best-19 – Bestrophin homolog in Caenorhabditis elegans

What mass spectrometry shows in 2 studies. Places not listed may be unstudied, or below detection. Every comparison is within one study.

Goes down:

whole L1 larvae of Caenorhabditis elegans lin-52(n771) mutants | UV-B (60 mJ/cm2, 6 h) vs mock treatment | 8x (n=5)

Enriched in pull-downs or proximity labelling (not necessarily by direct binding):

streptavidin pull-downs of biotinylated proteins from whole L4/young adult Caenorhabditis elegans MP3 strain | SUTU-7::TurboID pull-down vs SEC-61.B TurboID control | quantified only in SUTU-7 bait (n=3)
streptavidin pull-downs of biotinylated proteins from whole L4/young adult Caenorhabditis elegans MP3 strain | SUTU-7::TurboID pull-down in maco-1 mutant vs SEC-61.B TurboID control | quantified only in SUTU-7 in maco-1 mutant (n=3)